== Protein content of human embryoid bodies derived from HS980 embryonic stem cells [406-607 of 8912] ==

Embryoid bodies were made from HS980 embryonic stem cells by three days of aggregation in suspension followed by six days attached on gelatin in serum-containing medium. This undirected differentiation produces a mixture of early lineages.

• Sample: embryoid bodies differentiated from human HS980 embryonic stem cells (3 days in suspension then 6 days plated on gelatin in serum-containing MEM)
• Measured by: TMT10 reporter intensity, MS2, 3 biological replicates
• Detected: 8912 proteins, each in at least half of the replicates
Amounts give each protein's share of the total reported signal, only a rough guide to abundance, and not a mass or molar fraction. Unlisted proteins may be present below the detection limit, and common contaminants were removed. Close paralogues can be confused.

406. KHDRBS1 – KH domain-containing, RNA-binding, signal transduction-associated protein 1 [0.044%]
407. FBN2 – Fibrillin-2 [0.044%]
408. CNOT1 – CCR4-NOT transcription complex subunit 1 [0.044%]
409. TPP2 – Tripeptidyl-peptidase 2 [0.044%]
410. ATP2B1 – Plasma membrane calcium-transporting ATPase 1 [0.044%]
411. CTTN – Src substrate cortactin [0.044%]
412. PSMC3 – 26S proteasome regulatory subunit 6A [0.044%]
413. UBTF – Nucleolar transcription factor 1 [0.044%]
414. NSUN2 – RNA cytosine C(5)-methyltransferase NSUN2 [0.044%]
415. OLA1 – Obg-like ATPase 1 [0.044%]
416. BCLAF1 – Bcl-2-associated transcription factor 1 [0.044%]
417. PARK7 – Parkinson disease protein 7 [0.044%]
418. PTK7 – Inactive tyrosine-protein kinase 7 [0.044%]
419. GLOD4 [0.044%]
420. LARP1 – La-related protein 1 [0.044%]
421. CAPN6 – Calpain-6 [0.044%]
422. RPL7 – Large ribosomal subunit protein uL30 [0.044%]
423. PGD – 6-phosphogluconate dehydrogenase, decarboxylating [0.043%]
424. TRAP1 – Heat shock protein 75 kDa, mitochondrial [0.043%]
425. MDH1 – Malate dehydrogenase, cytoplasmic [0.043%]
426. DDX19A – ATP-dependent RNA helicase DDX19A [0.043%]
427. SERBP1 – SERPINE1 mRNA-binding protein 1 [0.043%]
428. SLTM – SAFB-like transcription modulator [0.043%]
429. PACSIN2 – Protein kinase C and casein kinase substrate in neurons protein 2 [0.043%]
430. GMPS – GMP synthase [glutamine-hydrolyzing] [0.043%]
431. CLIC4 – Chloride intracellular channel protein 4 [0.043%]
432. GLG1 – Golgi apparatus protein 1 [0.043%]
433. TP53BP1 – TP53-binding protein 1 [0.043%]
434. CUL4B – Cullin-4B [0.043%]
435. BAZ1B – Tyrosine-protein kinase BAZ1B [0.043%]
436. ALDH4A1 – Delta-1-pyrroline-5-carboxylate dehydrogenase, mitochondrial [0.043%]
437. LASP1 – LIM and SH3 domain protein 1 [0.043%]
438. COPG1 – Coatomer subunit gamma-1 [0.042%]
439. MCM4 – DNA replication licensing factor MCM4 [0.042%]
440. MYL6 – Myosin light polypeptide 6 [0.042%]
441. RPS4X – Small ribosomal subunit protein eS4, X isoform [0.042%]
442. EEF1G – Elongation factor 1-gamma [0.042%]
443. CCAR1 – Cell division cycle and apoptosis regulator protein 1 [0.042%]
444. UBA2 – SUMO-activating enzyme subunit 2 [0.042%]
445. GART – Trifunctional purine biosynthetic protein adenosine-3 [0.042%]
446. NUP205 – Nuclear pore complex protein Nup205 [0.042%]
447. UBAP2L – Ubiquitin-associated protein 2-like [0.042%]
448. LIN28A – Protein lin-28 homolog A [0.042%]
449. KDM3B – Lysine-specific demethylase 3B [0.042%]
450. PSMD11 – 26S proteasome non-ATPase regulatory subunit 11 [0.042%]
451. CORO1C – Coronin-1C [0.042%]
452. RBM14 – RNA-binding protein 14 [0.042%]
453. H1-10 – Histone H1.10 [0.042%]
454. HSD17B4 – Peroxisomal multifunctional enzyme type 2 [0.041%]
455. HADHA – Trifunctional enzyme subunit alpha, mitochondrial [0.041%]
456. DSC2 – Desmocollin-2 [0.041%]
457. SRP68 – Signal recognition particle subunit SRP68 [0.041%]
458. SYMPK – Symplekin [0.041%]
459. PPP1R12A – Protein phosphatase 1 regulatory subunit 12A [0.041%]
460. HCFC1 – Host cell factor 1 [0.041%]
461. PPFIBP1 – Liprin-beta-1 [0.041%]
462. RAN – GTP-binding nuclear protein Ran [0.041%]
463. PAICS – Bifunctional phosphoribosylaminoimidazole carboxylase/phosphoribosylaminoimidazole succinocarboxamide synthetase [0.041%]
464. UPF1 – Regulator of nonsense transcripts 1 [0.041%]
465. LAP3 – Cytosol aminopeptidase [0.041%]
466. PBRM1 – Protein polybromo-1 [0.041%]
467. RPS19 – Small ribosomal subunit protein eS19 [0.041%]
468. SARS1 – Serine--tRNA ligase, cytoplasmic [0.041%]
469. PRDX6 – Peroxiredoxin-6 [0.041%]
470. EIF5 – Eukaryotic translation initiation factor 5 [0.04%]
471. WDHD1 – WD repeat and HMG-box DNA-binding protein 1 [0.04%]
472. ROCK1 – Rho-associated protein kinase 1 [0.04%]
473. CAPN1 – Calpain-1 catalytic subunit [0.04%]
474. RPL10A – Large ribosomal subunit protein uL1 [0.04%]
475. PRMT1 – Protein arginine N-methyltransferase 1 [0.04%]
476. PSMC5 – 26S proteasome regulatory subunit 8 [0.04%]
477. UACA – Uveal autoantigen with coiled-coil domains and ankyrin repeats [0.04%]
478. NOMO2 – BOS complex subunit NOMO2 [0.04%]
479. TUFM – Elongation factor Tu, mitochondrial [0.04%]
480. PLAA – Phospholipase A-2-activating protein [0.04%]
481. AHNAK2 – Protein AHNAK2 [0.04%]
482. IGF2BP2 – Insulin-like growth factor 2 mRNA-binding protein 2 [0.04%]
483. ECPAS – Proteasome adapter and scaffold protein ECM29 [0.04%]
484. CAST – Calpastatin [0.04%]
485. PTPRF – Receptor-type tyrosine-protein phosphatase F [0.04%]
486. RALY – RNA-binding protein Raly [0.039%]
487. PFKL – ATP-dependent 6-phosphofructokinase, liver type [0.039%]
488. SON – Protein SON [0.039%]
489. USP5 – Ubiquitin carboxyl-terminal hydrolase 5 [0.039%]
490. IDE – Insulin-degrading enzyme [0.039%]
491. RNF213 – E3 ubiquitin-protein ligase RNF213 [0.039%]
492. TCERG1 – Transcription elongation regulator 1 [0.039%]
493. YWHAQ – 14-3-3 protein theta [0.039%]
494. YWHAG – 14-3-3 protein gamma [0.039%]
495. DKC1 – H/ACA ribonucleoprotein complex subunit DKC1 [0.039%]
496. SMC4 – Structural maintenance of chromosomes protein 4 [0.039%]
497. ARHGAP29 – Rho GTPase-activating protein 29 [0.039%]
498. CYFIP1 – Cytoplasmic FMR1-interacting protein 1 [0.039%]
499. PFAS – Phosphoribosylformylglycinamidine synthase [0.039%]
500. RPS5 – Small ribosomal subunit protein uS7 [0.039%]
501. THOC2 – THO complex subunit 2 [0.039%]
502. PNN – Pinin [0.039%]
503. PDHA1 – Pyruvate dehydrogenase E1 component subunit alpha, somatic form, mitochondrial [0.039%]
504. BZW2 – eIF5-mimic protein 1 [0.039%]
505. NSF – Vesicle-fusing ATPase [0.039%]
506. CAPN2 – Calpain-2 catalytic subunit [0.039%]
507. GARS1 – Glycine--tRNA ligase [0.039%]
508. FUBP3 – Far upstream element-binding protein 3 [0.039%]
509. UBR5 – E3 ubiquitin-protein ligase UBR5 [0.039%]
510. QARS1 – Glutamine--tRNA ligase [0.038%]
511. RPS9 – Small ribosomal subunit protein uS4 [0.038%]
512. ITGB1 – Integrin beta-1 [0.038%]
513. SRP72 – Signal recognition particle subunit SRP72 [0.038%]
514. NCKAP1 – Nck-associated protein 1 [0.038%]
515. ERC1 – ELKS/Rab6-interacting/CAST family member 1 [0.038%]
516. CUL1 – Cullin-1 [0.038%]
517. ACO2 – Aconitate hydratase, mitochondrial [0.038%]
518. SLC25A13 – Electrogenic aspartate/glutamate antiporter SLC25A13, mitochondrial [0.038%]
519. CCDC6 – Coiled-coil domain-containing protein 6 [0.038%]
520. ACTG1 – Actin, cytoplasmic 2 [0.038%]
521. FXR1 – RNA-binding protein FXR1 [0.038%]
522. LIG3 – DNA ligase 3 [0.038%]
523. UBA6 – Ubiquitin-like modifier-activating enzyme 6 [0.038%]
524. CTSV – Cathepsin L2 [0.038%]
525. MAGED2 – Melanoma-associated antigen D2 [0.038%]
526. SET/SETSIP – Protein SET [0.038%]
527. DEK – Protein DEK [0.038%]
528. DIS3 – Exosome complex exonuclease RRP44 [0.038%]
529. CACYBP – Calcyclin-binding protein [0.038%]
530. NNT – NAD(P) transhydrogenase, mitochondrial [0.038%]
531. BZW1 – eIF5-mimic protein 2 [0.038%]
532. YWHAH – 14-3-3 protein eta [0.038%]
533. EPB41L3 – Erythrocyte membrane protein band 4.1 like 3 [0.038%]
534. SRP54 – Signal recognition particle subunit SRP54 [0.037%]
535. STOM – Stomatin [0.037%]
536. LUZP1 – Leucine zipper protein 1 [0.037%]
537. SEPTIN11 – Septin-11 [0.037%]
538. POLR2B – DNA-directed RNA polymerase II subunit RPB2 [0.037%]
539. MYLK – Myosin light chain kinase, smooth muscle [0.037%]
540. PDLIM1 – PDZ and LIM domain protein 1 [0.037%]
541. CD2AP – CD2-associated protein [0.037%]
542. WASHC2A – WASH complex subunit 2A [0.037%]
543. SUPT5H – Transcription elongation factor SPT5 [0.037%]
544. RUVBL2 – RuvB-like 2 [0.037%]
545. CNN2 – Calponin-2 [0.037%]
546. ATP6V1A – V-type proton ATPase catalytic subunit A [0.037%]
547. LAMA1 – Laminin subunit alpha-1 [0.037%]
548. HDAC2 – Histone deacetylase 2 [0.037%]
549. ROCK2 – Rho-associated protein kinase 2 [0.037%]
550. CARS1 – Cysteine--tRNA ligase, cytoplasmic [0.037%]
551. DDX23 – Probable ATP-dependent RNA helicase DDX23 [0.037%]
552. MIA3 – Transport and Golgi organization protein 1 homolog [0.037%]
553. PAK2 – Serine/threonine-protein kinase PAK 2 [0.037%]
554. XRN2 – 5'-3' exoribonuclease 2 [0.036%]
555. LONP1 – Lon protease homolog, mitochondrial [0.036%]
556. TUBB – Tubulin beta chain [0.036%]
557. MYO9B – Unconventional myosin-IXb [0.036%]
558. LRRFIP1 – Leucine-rich repeat flightless-interacting protein 1 [0.036%]
559. CDC42BPB – Serine/threonine-protein kinase MRCK beta [0.036%]
560. CENPF – Centromere protein F [0.036%]
561. DDX39A – ATP-dependent RNA helicase DDX39A [0.036%]
562. API5 – Apoptosis inhibitor 5 [0.036%]
563. MARCKS – Myristoylated alanine-rich C-kinase substrate [0.036%]
564. CPSF1 – Cleavage and polyadenylation specificity factor subunit 1 [0.036%]
565. ASCC3 – Activating signal cointegrator 1 complex subunit 3 [0.036%]
566. CKAP4 – Cytoskeleton-associated protein 4 [0.036%]
567. SEC31A – Protein transport protein Sec31A [0.036%]
568. FERMT2 – Fermitin family homolog 2 [0.036%]
569. NLN – Neurolysin, mitochondrial [0.036%]
570. EDC4 – Enhancer of mRNA-decapping protein 4 [0.036%]
571. PUF60 – Poly(U)-binding-splicing factor PUF60 [0.036%]
572. HSPA1B/HSPA1A – Heat shock 70 kDa protein 1B [0.035%]
573. ARFGEF1 – Brefeldin A-inhibited guanine nucleotide-exchange protein 1 [0.035%]
574. SLC25A3 – Solute carrier family 25 member 3 [0.035%]
575. GBF1 – Golgi-specific brefeldin A-resistance guanine nucleotide exchange factor 1 [0.035%]
576. HNRNPAB – Heterogeneous nuclear ribonucleoprotein A/B [0.035%]
577. RANGAP1 – Ran GTPase-activating protein 1 [0.035%]
578. G3BP1 – Ras GTPase-activating protein-binding protein 1 [0.035%]
579. GOLGA3 – Golgin subfamily A member 3 [0.035%]
580. DNM2 – Dynamin-2 [0.035%]
581. TPT1 – Translationally-controlled tumor protein [0.035%]
582. UCHL1 – Ubiquitin carboxyl-terminal hydrolase isozyme L1 [0.035%]
583. NARS1 – Asparagine--tRNA ligase, cytoplasmic [0.035%]
584. PSMA6 – Proteasome subunit alpha type-6 [0.035%]
585. EIF5A/EIF5AL1 – Eukaryotic translation initiation factor 5A-1 [0.035%]
586. ALDH6A1 – Methylmalonate-semialdehyde/malonate-semialdehyde dehydrogenase [acylating], mitochondrial [0.035%]
587. NUP50 – Nuclear pore complex protein Nup50 [0.035%]
588. GCC2 – GRIP and coiled-coil domain-containing protein 2 [0.035%]
589. KIF4A – Chromosome-associated kinesin KIF4A [0.035%]
590. BOD1L1 – Biorientation of chromosomes in cell division protein 1-like 1 [0.035%]
591. ARPC1A – Actin related protein 2/3 complex subunit 1A [0.035%]
592. ACTR3 – Actin-related protein 3 [0.035%]
593. PEBP1 – Phosphatidylethanolamine-binding protein 1 [0.035%]
594. PGM2 – Phosphopentomutase [0.035%]
595. AKR1B1 – Aldo-keto reductase family 1 member B1 [0.035%]
596. IARS2 – Isoleucine--tRNA ligase, mitochondrial [0.035%]
597. RPL11 – Large ribosomal subunit protein uL5 [0.035%]
598. PIK3C2A – Phosphatidylinositol 4-phosphate 3-kinase C2 domain-containing subunit alpha [0.035%]
599. RPS8 – Small ribosomal subunit protein eS8 [0.035%]
600. ABCF1 – ATP-binding cassette sub-family F member 1 [0.034%]
601. HNRNPUL2 – Heterogeneous nuclear ribonucleoprotein U-like protein 2 [0.034%]
602. SUPT6H – Transcription elongation factor SPT6 [0.034%]
603. RBM25 – RNA-binding protein 25 [0.034%]
604. NUP133 – Nuclear pore complex protein Nup133 [0.034%]
605. NPC2 – NPC intracellular cholesterol transporter 2 [0.034%]
606. PDLIM5 – PDZ and LIM domain protein 5 [0.034%]
607. STAT1 – Signal transducer and activator of transcription 1-alpha/beta [0.034%]